Rheb GTP-binding protein Rheb homolog, Drosophila melanogaster

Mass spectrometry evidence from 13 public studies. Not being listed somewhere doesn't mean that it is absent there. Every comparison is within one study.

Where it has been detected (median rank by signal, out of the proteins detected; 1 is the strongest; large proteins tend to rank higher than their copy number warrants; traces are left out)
* head: #1200 of 4600 (4 studies, 490 to 2600)
* prepupa: #1800 of 6900 (1 study)
* larva: #1800 of 5100 (2 studies)
* preblastoderm embryo extract: #1200 of 2500 (1 study)
* whole body: #1700 of 4900 (2 studies, 1400 to 2100)
* testis: #2800 of 5700 (1 study)
* S2R+ cells: #2800 of 4200 (1 study)

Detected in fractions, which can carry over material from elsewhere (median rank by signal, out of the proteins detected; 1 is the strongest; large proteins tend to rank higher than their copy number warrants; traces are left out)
* L2-4 cells, cytoplasm: #680 of 3300 (1 study)
* L2-4 cells, membranes: #1200 of 3900 (1 study)

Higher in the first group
* P. entomophila infection (16 h) vs uninfected — dissected guts of adult female Drosophila melanogaster — 1.5-fold (n=5)

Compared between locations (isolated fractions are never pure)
* jump muscle vs flight muscle — Drosophila melanogaster — 1.6-fold lower (n=2)